Amuc_1480 (Peptidase S11 D-alanyl-D-alanine carboxypeptidase 1) in Akkermansia muciniphila

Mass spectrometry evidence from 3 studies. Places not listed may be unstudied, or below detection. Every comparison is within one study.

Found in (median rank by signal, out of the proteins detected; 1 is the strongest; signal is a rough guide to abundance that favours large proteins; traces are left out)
  cultured cells; rank 440 of 1100 (2 studies, 320 to 560)

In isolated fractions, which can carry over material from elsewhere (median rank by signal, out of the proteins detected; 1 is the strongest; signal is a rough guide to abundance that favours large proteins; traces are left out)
  cultured cells, extracellular vesicles; rank 62 of 1200 (1 study)

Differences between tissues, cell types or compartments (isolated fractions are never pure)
  extracellular vesicles vs EV-free supernatant — secreted fractions of Akkermansia muciniphila culture medium — 14x higher (n=3)